RHTO_00225 – Glutathione peroxidase in Rhodotorula toruloides

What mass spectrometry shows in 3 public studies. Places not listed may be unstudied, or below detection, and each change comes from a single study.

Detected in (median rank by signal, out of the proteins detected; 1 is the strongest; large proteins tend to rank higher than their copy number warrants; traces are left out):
  cultured cells [rank 1600 of 2800 (3 studies, 1300 to 1800)]

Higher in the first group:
  xylose vs glucose as sole carbon source — Rhodotorula toruloides CBS 14 cells grown in batch bioreactor cultures under nitrogen limitation — 5.4× (n=3)
  120 h stationary phase vs 48 h exponential phase — Rhodotorula toruloides cells grown on xylose in batch bioreactors — 3.4× (n=3)
  168 h late stationary phase vs 48 h exponential phase — Rhodotorula toruloides cells grown on xylose in batch bioreactors — 3.4× (n=3)